## Rattus norvegicus Brd8 (Bromodomain-containing protein 8) [E9PTN1]

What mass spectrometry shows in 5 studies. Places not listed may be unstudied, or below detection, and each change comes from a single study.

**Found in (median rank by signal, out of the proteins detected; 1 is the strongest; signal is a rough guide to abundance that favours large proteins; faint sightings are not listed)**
- spermatocytes	#2700 of 4300 (1 study)
- heart primordium	#4100 of 7200 (1 study)
- bone marrow mesenchymal stromal cells	#4600 of 7300 (1 study)
- INS-1E cells	#6200 of 10000 (1 study)

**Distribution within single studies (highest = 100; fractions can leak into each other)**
- fractions of INS-1E cells: membranes 100, nucleus 40, whole 29, cytoplasm 10

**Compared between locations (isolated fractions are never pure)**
- Rattus norvegicus INS-1E cells; membrane fraction vs total lysate: 2.9× higher (n=3)

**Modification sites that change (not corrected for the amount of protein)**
- S284 phosphorylation (A0A0G2JWN9): kidney of Wistar rats; tacrolimus vs DMSO/PEG vehicle: 1.6× higher (n=5)